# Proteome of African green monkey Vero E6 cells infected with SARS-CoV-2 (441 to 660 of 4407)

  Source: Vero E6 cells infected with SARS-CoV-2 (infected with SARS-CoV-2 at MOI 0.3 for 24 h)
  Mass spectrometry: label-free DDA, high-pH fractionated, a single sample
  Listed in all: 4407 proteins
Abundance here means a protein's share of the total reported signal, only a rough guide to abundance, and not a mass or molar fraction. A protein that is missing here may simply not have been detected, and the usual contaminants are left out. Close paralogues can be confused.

| Gene or accession | Protein | Organism | Abundance (%) |
| --- | --- | --- | --- |
| CLTCL1 | Clathrin heavy chain | Chlorocebus sabaeus | 0.031 |
| A0A0D9RS20 | Peptidylprolyl isomerase | Chlorocebus sabaeus | 0.03 |
| XRN2 | 5-3 exoribonuclease | Chlorocebus sabaeus | 0.03 |
| A0A0D9SE44 | 40S ribosomal protein S26 | Chlorocebus sabaeus | 0.03 |
| LETM1 | Leucine zipper and EF-hand containing transmembrane protein 1 | Chlorocebus sabaeus | 0.03 |
| RRBP1 | Ribosome binding protein 1 | Chlorocebus sabaeus | 0.03 |
| RPL18A | 60S ribosomal protein L18a | Chlorocebus sabaeus | 0.03 |
| PSMA3 | Proteasome subunit alpha type | Chlorocebus sabaeus | 0.03 |
| SF3B1 | Splicing factor 3b subunit 1 | Chlorocebus sabaeus | 0.03 |
| HIST2H2AB | Histone H2A | Chlorocebus sabaeus | 0.03 |
| A0A0D9RDK2 | Protein kinase domain-containing protein | Chlorocebus sabaeus | 0.03 |
| 3a | ORF3a protein | Severe acute respiratory syndrome coronavirus 2 | 0.03 |
| UGGT1 | UDP-glucose glycoprotein glucosyltransferase 1 | Chlorocebus sabaeus | 0.03 |
| EFHD2 | EF-hand domain family member D2 | Chlorocebus sabaeus | 0.03 |
| SRSF1 | Serine/arginine-rich splicing factor 1 | Chlorocebus sabaeus | 0.029 |
| COLGALT1 | Collagen beta(1-O)galactosyltransferase 1 | Chlorocebus sabaeus | 0.029 |
| NPM3 | Nucleophosmin/nucleoplasmin 3 | Chlorocebus sabaeus | 0.029 |
| NOP56 | NOP56 ribonucleoprotein | Chlorocebus sabaeus | 0.029 |
| A0A0D9RXB8 | K Homology domain-containing protein | Chlorocebus sabaeus | 0.029 |
| A0A0D9SBD4 | D-dopachrome decarboxylase | Chlorocebus sabaeus | 0.029 |
| NUMA1 | Nuclear mitotic apparatus protein 1 | Chlorocebus sabaeus | 0.029 |
| FN1 | Fibronectin 1 | Chlorocebus sabaeus | 0.029 |
| EIF5B | Eukaryotic translation initiation factor 5B | Chlorocebus sabaeus | 0.029 |
| ATP5F1C | ATP synthase subunit gamma | Chlorocebus sabaeus | 0.029 |
| SF3B3 | Splicing factor 3b subunit 3 | Chlorocebus sabaeus | 0.029 |
| RARS | Arginyl-tRNA synthetase | Chlorocebus sabaeus | 0.029 |
| UBA2 | SUMO-activating enzyme subunit 2 | Chlorocebus sabaeus | 0.029 |
| PSMC5 | Proteasome 26S subunit, ATPase 5 | Chlorocebus sabaeus | 0.029 |
| A0A0D9RUA5 | L-lactate dehydrogenase | Chlorocebus sabaeus | 0.029 |
| PLIN3 | Perilipin | Chlorocebus sabaeus | 0.029 |
| P4HA1 | Prolyl 4-hydroxylase subunit alpha 1 | Chlorocebus sabaeus | 0.029 |
| NIPSNAP1 | Nipsnap homolog 1 | Chlorocebus sabaeus | 0.028 |
| NSF | N-ethylmaleimide sensitive factor, vesicle fusing ATPase | Chlorocebus sabaeus | 0.028 |
| NNT | Nicotinamide nucleotide transhydrogenase | Chlorocebus sabaeus | 0.028 |
| VAPB | VAMP associated protein B and C | Chlorocebus sabaeus | 0.028 |
| AP2A2 | AP-2 complex subunit alpha | Chlorocebus sabaeus | 0.028 |
| CACYBP | Calcyclin binding protein | Chlorocebus sabaeus | 0.028 |
| S100A6 | Protein S100 | Chlorocebus sabaeus | 0.028 |
| GAA | Glucosidase alpha, acid | Chlorocebus sabaeus | 0.028 |
| PCK2 | Phosphoenolpyruvate carboxykinase 2, mitochondrial | Chlorocebus sabaeus | 0.028 |
| A0A0D9RD68 | Parathymosin | Chlorocebus sabaeus | 0.028 |
| BASP1 | Brain abundant membrane attached signal protein 1 | Chlorocebus sabaeus | 0.028 |
| CAPZB | F-actin-capping protein subunit beta | Chlorocebus sabaeus | 0.028 |
| MTDH | Metadherin | Chlorocebus sabaeus | 0.028 |
| IARS | Isoleucyl-tRNA synthetase | Chlorocebus sabaeus | 0.028 |
| SRSF7 | Serine and arginine rich splicing factor 7 | Chlorocebus sabaeus | 0.028 |
| PDHB | Pyruvate dehydrogenase E1 component subunit beta | Chlorocebus sabaeus | 0.027 |
| RSL1D1 | Ribosomal L1 domain containing 1 | Chlorocebus sabaeus | 0.027 |
| CRYAB | Crystallin alpha B | Chlorocebus sabaeus | 0.027 |
| ST13 | ST13 Hsp70 interacting protein | Chlorocebus sabaeus | 0.027 |
| FKBP4 | Peptidylprolyl isomerase | Chlorocebus sabaeus | 0.027 |
| HINT1 | Histidine triad nucleotide binding protein 1 | Chlorocebus sabaeus | 0.027 |
| PITRM1 | Pitrilysin metallopeptidase 1 | Chlorocebus sabaeus | 0.027 |
| A0A0D9SE43 | Non-histone chromosomal protein HMG-17 | Chlorocebus sabaeus | 0.027 |
| NDRG1 | N-myc downstream regulated 1 | Chlorocebus sabaeus | 0.027 |
| SOD2 | Superoxide dismutase | Chlorocebus sabaeus | 0.027 |
| A0A0D9RWY2 | MGS domain-containing protein | Chlorocebus sabaeus | 0.027 |
| HSPG2 | Heparan sulfate proteoglycan 2 | Chlorocebus sabaeus | 0.027 |
| ARF1 | ADP ribosylation factor 1 | Chlorocebus sabaeus | 0.027 |
| ITGA3 | Integrin subunit alpha 3 | Chlorocebus sabaeus | 0.027 |
| USP5 | Ubiquitin carboxyl-terminal hydrolase | Chlorocebus sabaeus | 0.027 |
| BTF3 | Transcription factor BTF3 | Chlorocebus sabaeus | 0.026 |
| RPN2 | Dolichyl-diphosphooligosaccharide--protein glycosyltransferase subunit 2 | Chlorocebus sabaeus | 0.026 |
| EIF3C | Eukaryotic translation initiation factor 3 subunit C | Chlorocebus sabaeus | 0.026 |
| RANBP2 | RAN binding protein 2 | Chlorocebus sabaeus | 0.026 |
| CHD4 | Chromodomain-helicase-DNA-binding protein 4 | Chlorocebus sabaeus | 0.026 |
| U2AF2 | U2 snRNP auxiliary factor large subunit | Chlorocebus sabaeus | 0.026 |
| HYOU1 | Hypoxia up-regulated 1 | Chlorocebus sabaeus | 0.026 |
| ESD | S-formylglutathione hydrolase | Chlorocebus sabaeus | 0.026 |
| CDC37 | Cell division cycle 37 | Chlorocebus sabaeus | 0.026 |
| CLTA | Clathrin light chain A | Chlorocebus sabaeus | 0.026 |
| MCM4 | DNA helicase | Chlorocebus sabaeus | 0.026 |
| PSMD11 | Proteasome 26S subunit, non-ATPase 11 | Chlorocebus sabaeus | 0.026 |
| AKR1C3 | Aldo-keto reductase family 1 member C3 | Chlorocebus sabaeus | 0.026 |
| SNX3 | Sorting nexin 3 | Chlorocebus sabaeus | 0.026 |
| CNDP2 | Carnosine dipeptidase 2 | Chlorocebus sabaeus | 0.026 |
| Chpy-A | MHC class I antigen | Chlorocebus sabaeus | 0.026 |
| PYGB | Alpha-1,4 glucan phosphorylase | Chlorocebus sabaeus | 0.026 |
| EPHX1 | Epoxide hydrolase | Chlorocebus sabaeus | 0.026 |
| SEC23A | Protein transport protein SEC23 | Chlorocebus sabaeus | 0.026 |
| FAHD1 | Fumarylacetoacetate hydrolase domain containing 1 | Chlorocebus sabaeus | 0.026 |
| ASRGL1 | Asparaginase and isoaspartyl peptidase 1 | Chlorocebus sabaeus | 0.025 |
| PSMA6 | Proteasome subunit alpha type | Chlorocebus sabaeus | 0.025 |
| SAFB | Scaffold attachment factor B | Chlorocebus sabaeus | 0.025 |
| GNAI2 | G protein subunit alpha i2 | Chlorocebus sabaeus | 0.025 |
| MYO1C | Myosin IC | Chlorocebus sabaeus | 0.025 |
| GMPS | Guanine monophosphate synthase | Chlorocebus sabaeus | 0.025 |
| MT-CO2 | Cytochrome c oxidase subunit 2 | Chlorocebus sabaeus | 0.025 |
| ACTR1A | Actin related protein 1A | Chlorocebus sabaeus | 0.025 |
| BLVRB | Biliverdin reductase B | Chlorocebus sabaeus | 0.025 |
| PSMC6 | Proteasome 26S subunit, ATPase 6 | Chlorocebus sabaeus | 0.025 |
| A0A0D9RKW2 | High mobility group protein B3 | Chlorocebus sabaeus | 0.025 |
| DDOST | Dolichyl-diphosphooligosaccharide--protein glycosyltransferase 48 kDa subunit | Chlorocebus sabaeus | 0.025 |
| CBX2 | Chromobox 2 | Chlorocebus sabaeus | 0.025 |
| ISYNA1 | Inositol-3-phosphate synthase 1 | Chlorocebus sabaeus | 0.024 |
| CNP | 2,3-cyclic-nucleotide 3-phosphodiesterase | Chlorocebus sabaeus | 0.024 |
| A0A0D9R5V2 | Nucleolar RNA helicase 2 | Chlorocebus sabaeus | 0.024 |
| SLC25A6 | Solute carrier family 25 member 6 | Chlorocebus sabaeus | 0.024 |
| RBBP7 | RB binding protein 7, chromatin remodeling factor | Chlorocebus sabaeus | 0.024 |
| A0A0D9S8N2 | TAR DNA-binding protein 43 | Chlorocebus sabaeus | 0.024 |
| HPRT1 | Hypoxanthine phosphoribosyltransferase 1 | Chlorocebus sabaeus | 0.024 |
| LMAN2 | Lectin, mannose binding 2 | Chlorocebus sabaeus | 0.024 |
| TOMM40 | Translocase of outer mitochondrial membrane 40 | Chlorocebus sabaeus | 0.024 |
| ANXA11 | Annexin | Chlorocebus sabaeus | 0.024 |
| ATP2A2 | Calcium-transporting ATPase | Chlorocebus sabaeus | 0.024 |
| A0A0D9SDY5 | Large ribosomal subunit protein eL22 | Chlorocebus sabaeus | 0.024 |
| MRPL13 | Mitochondrial ribosomal protein L13 | Chlorocebus sabaeus | 0.024 |
| RPL30 | Ribosomal protein L30 | Chlorocebus sabaeus | 0.024 |
| CAND1 | Cullin associated and neddylation dissociated 1 | Chlorocebus sabaeus | 0.024 |
| SNRPD3 | Small nuclear ribonucleoprotein Sm D3 | Chlorocebus sabaeus | 0.024 |
| A0A0D9QUX4 | Protein kinase domain-containing protein | Chlorocebus sabaeus | 0.024 |
| UGP2 | UTP--glucose-1-phosphate uridylyltransferase | Chlorocebus sabaeus | 0.024 |
| PRPS2 | Phosphoribosyl pyrophosphate synthetase 2 | Chlorocebus sabaeus | 0.024 |
| RAB6A | RAB6A, member RAS oncogene family | Chlorocebus sabaeus | 0.024 |
| ETFB | Electron transfer flavoprotein subunit beta | Chlorocebus sabaeus | 0.024 |
| DNAJB11 | J domain-containing protein | Chlorocebus sabaeus | 0.024 |
| FUS | FUS RNA binding protein | Chlorocebus sabaeus | 0.023 |
| TPT1 | Tumor protein, translationally-controlled 1 | Chlorocebus sabaeus | 0.023 |
| PSME3 | Proteasome activator subunit 3 | Chlorocebus sabaeus | 0.023 |
| STMN1 | Stathmin | Chlorocebus sabaeus | 0.023 |
| CLINT1 | Clathrin interactor 1 | Chlorocebus sabaeus | 0.023 |
| EDC4 | Enhancer of mRNA decapping 4 | Chlorocebus sabaeus | 0.023 |
| CUTA | CutA divalent cation tolerance homolog | Chlorocebus sabaeus | 0.023 |
| RPS24 | 40S ribosomal protein S24 | Chlorocebus sabaeus | 0.023 |
| FDXR | NADPH:adrenodoxin oxidoreductase, mitochondrial | Chlorocebus sabaeus | 0.023 |
| RPL22L1 | Ribosomal protein L22 like 1 | Chlorocebus sabaeus | 0.023 |
| SNRPD2 | Small nuclear ribonucleoprotein Sm D2 | Chlorocebus sabaeus | 0.023 |
| A0A0D9RNN8 | Uncharacterized protein | Chlorocebus sabaeus | 0.023 |
| IDH1 | Isocitrate dehydrogenase | Chlorocebus sabaeus | 0.023 |
| MCM2 | DNA helicase | Chlorocebus sabaeus | 0.023 |
| API5 | Apoptosis inhibitor 5 | Chlorocebus sabaeus | 0.023 |
| NDUFS1 | NADH:ubiquinone oxidoreductase core subunit S1 | Chlorocebus sabaeus | 0.023 |
| MCM3 | DNA helicase | Chlorocebus sabaeus | 0.023 |
| TUBA1A | Tubulin alpha chain | Chlorocebus sabaeus | 0.023 |
| PAFAH1B3 | Platelet activating factor acetylhydrolase 1b catalytic subunit 3 | Chlorocebus sabaeus | 0.023 |
| CCAR2 | Cell cycle and apoptosis regulator 2 | Chlorocebus sabaeus | 0.022 |
| ACTR2 | Actin-related protein 2 | Chlorocebus sabaeus | 0.022 |
| ARPC2 | Arp2/3 complex 34 kDa subunit | Chlorocebus sabaeus | 0.022 |
| PSMA5 | Proteasome subunit alpha type | Chlorocebus sabaeus | 0.022 |
| PHPT1 | Phosphohistidine phosphatase 1 | Chlorocebus sabaeus | 0.022 |
| A0A0D9S0B5 | Beta-glucuronidase | Chlorocebus sabaeus | 0.022 |
| VPS35 | Vacuolar protein sorting-associated protein 35 | Chlorocebus sabaeus | 0.022 |
| AARS2 | Alanyl-tRNA synthetase 2, mitochondrial | Chlorocebus sabaeus | 0.022 |
| BCLAF1 | BCL2 associated transcription factor 1 | Chlorocebus sabaeus | 0.022 |
| LRPAP1 | LDL receptor related protein associated protein 1 | Chlorocebus sabaeus | 0.022 |
| RPS29 | Small ribosomal subunit protein uS14 | Chlorocebus sabaeus | 0.022 |
| CTH | Cystathionine gamma-lyase | Chlorocebus sabaeus | 0.022 |
| PLOD3 | Procollagen-lysine,2-oxoglutarate 5-dioxygenase 3 | Chlorocebus sabaeus | 0.022 |
| HMGCL | 3-hydroxy-3-methylglutaryl-CoA lyase | Chlorocebus sabaeus | 0.022 |
| PSMD1 | 26S proteasome non-ATPase regulatory subunit 1 | Chlorocebus sabaeus | 0.022 |
| SNRPA | Small nuclear ribonucleoprotein polypeptide A | Chlorocebus sabaeus | 0.021 |
| A0A0D9SDK6 | Annexin | Chlorocebus sabaeus | 0.021 |
| USO1 | USO1 vesicle transport factor | Chlorocebus sabaeus | 0.021 |
| BLVRA | Biliverdin reductase A | Chlorocebus sabaeus | 0.021 |
| CTDP1 | RNA polymerase II subunit A C-terminal domain phosphatase | Chlorocebus sabaeus | 0.021 |
| DPP3 | Dipeptidyl peptidase 3 | Chlorocebus sabaeus | 0.021 |
| TJP1 | Tight junction protein 1 | Chlorocebus sabaeus | 0.021 |
| PGLS | 6-phosphogluconolactonase | Chlorocebus sabaeus | 0.021 |
| RPS15 | Ribosomal protein S15 | Chlorocebus sabaeus | 0.021 |
| SUCLG2 | Succinate--CoA ligase | Chlorocebus sabaeus | 0.021 |
| ANP32B | Acidic nuclear phosphoprotein 32 family member B | Chlorocebus sabaeus | 0.021 |
| DPYSL2 | Dihydropyrimidinase like 2 | Chlorocebus sabaeus | 0.021 |
| SQOR | Pyr_redox_2 domain-containing protein | Chlorocebus sabaeus | 0.021 |
| WARS | Tryptophanyl-tRNA synthetase | Chlorocebus sabaeus | 0.021 |
| HNRNPUL1 | Heterogeneous nuclear ribonucleoprotein U like 1 | Chlorocebus sabaeus | 0.021 |
| FUBP1 | Far upstream element binding protein 1 | Chlorocebus sabaeus | 0.021 |
| SMC3 | Structural maintenance of chromosomes protein | Chlorocebus sabaeus | 0.021 |
| EMD | Emerin | Chlorocebus sabaeus | 0.021 |
| TMED10 | Transmembrane p24 trafficking protein 10 | Chlorocebus sabaeus | 0.021 |
| PSIP1 | PC4 and SFRS1 interacting protein 1 | Chlorocebus sabaeus | 0.021 |
| ACTR3 | Actin related protein 3 | Chlorocebus sabaeus | 0.021 |
| PPP1CA | Serine/threonine-protein phosphatase | Chlorocebus sabaeus | 0.021 |
| A0A0D9SBM5 | Small nuclear ribonucleoprotein E | Chlorocebus sabaeus | 0.02 |
| SF3A1 | Splicing factor 3a subunit 1 | Chlorocebus sabaeus | 0.02 |
| BAX | BCL2 associated X, apoptosis regulator | Chlorocebus sabaeus | 0.02 |
| A0A0D9SCC3 | AAA domain-containing protein | Chlorocebus sabaeus | 0.02 |
| NASP | Nuclear autoantigenic sperm protein | Chlorocebus sabaeus | 0.02 |
| CAPNS1 | Calpain small subunit 1 | Chlorocebus sabaeus | 0.02 |
| GSDMD | Gasdermin D | Chlorocebus sabaeus | 0.02 |
| TARS | Threonyl-tRNA synthetase | Chlorocebus sabaeus | 0.02 |
| NOP2 | SAM_MT_RSMB_NOP domain-containing protein | Chlorocebus sabaeus | 0.02 |
| RANBP1 | RanBD1 domain-containing protein | Chlorocebus sabaeus | 0.02 |
| A0A0D9RAQ7 | MICOS complex subunit | Chlorocebus sabaeus | 0.02 |
| SCRIB | Scribble planar cell polarity protein | Chlorocebus sabaeus | 0.02 |
| NOP58 | NOP58 ribonucleoprotein | Chlorocebus sabaeus | 0.02 |
| MAPRE1 | Microtubule associated protein RP/EB family member 1 | Chlorocebus sabaeus | 0.02 |
| BPGM | Phosphoglycerate mutase | Chlorocebus sabaeus | 0.02 |
| PPM1G | Protein phosphatase, Mg2+/Mn2+ dependent 1G | Chlorocebus sabaeus | 0.02 |
| FLOT2 | Flotillin | Chlorocebus sabaeus | 0.02 |
| A0A0D9SCS0 | Large ribosomal subunit protein eL33 | Chlorocebus sabaeus | 0.02 |
| ALDH4A1 | Multifunctional fusion protein | Chlorocebus sabaeus | 0.02 |
| SUCLG1 | Succinate--CoA ligase | Chlorocebus sabaeus | 0.02 |
| AFG3L2 | AFG3 like matrix AAA peptidase subunit 2 | Chlorocebus sabaeus | 0.02 |
| MOGS | Mannosyl-oligosaccharide glucosidase | Chlorocebus sabaeus | 0.02 |
| A0A0D9QUP1 | UBIQUITIN_CONJUGAT_2 domain-containing protein | Chlorocebus sabaeus | 0.02 |
| AKR7L | Aldo-keto reductase family 7 like (gene/pseudogene) | Chlorocebus sabaeus | 0.019 |
| GDI1 | Rab GDP dissociation inhibitor | Chlorocebus sabaeus | 0.019 |
| PSME2 | Proteasome activator subunit 2 | Chlorocebus sabaeus | 0.019 |
| MCM5 | DNA helicase | Chlorocebus sabaeus | 0.019 |
| YBX3 | Y-box binding protein 3 | Chlorocebus sabaeus | 0.019 |
| CIRBP | Cold inducible RNA binding protein | Chlorocebus sabaeus | 0.019 |
| PRDX4 | Peroxiredoxin 4 | Chlorocebus sabaeus | 0.019 |
| HSDL2 | Hydroxysteroid dehydrogenase like 2 | Chlorocebus sabaeus | 0.019 |
| SUMO2 | Small ubiquitin-related modifier | Chlorocebus sabaeus | 0.019 |
| CAPZA2 | F-actin-capping protein subunit alpha-2 | Chlorocebus sabaeus | 0.019 |
| CAST | Calpastatin | Chlorocebus sabaeus | 0.019 |
| EIF3I | Eukaryotic translation initiation factor 3 subunit I | Chlorocebus sabaeus | 0.019 |
| A0A0D9SB62 | 40S ribosomal protein S25 | Chlorocebus sabaeus | 0.019 |
| PTBP3 | Polypyrimidine tract binding protein 3 | Chlorocebus sabaeus | 0.019 |
| RCN1 | Reticulocalbin 1 | Chlorocebus sabaeus | 0.019 |
| ARL6IP5 | PRA1 family protein | Chlorocebus sabaeus | 0.019 |
| ITGAV | Integrin subunit alpha V | Chlorocebus sabaeus | 0.019 |
| SERPINB1 | Serpin family B member 1 | Chlorocebus sabaeus | 0.019 |
| PSMD12 | Proteasome 26S subunit, non-ATPase 12 | Chlorocebus sabaeus | 0.019 |
| PABPC4 | Polyadenylate-binding protein | Chlorocebus sabaeus | 0.019 |
| NMT1 | Glycylpeptide N-tetradecanoyltransferase | Chlorocebus sabaeus | 0.019 |
| A0A0D9QXF7 | Proteasome subunit alpha type | Chlorocebus sabaeus | 0.019 |
| PFKM | ATP-dependent 6-phosphofructokinase | Chlorocebus sabaeus | 0.018 |
| GSS | Glutathione synthetase | Chlorocebus sabaeus | 0.018 |
| A0A0D9RRX3 | 60S ribosomal protein L36a-like | Chlorocebus sabaeus | 0.018 |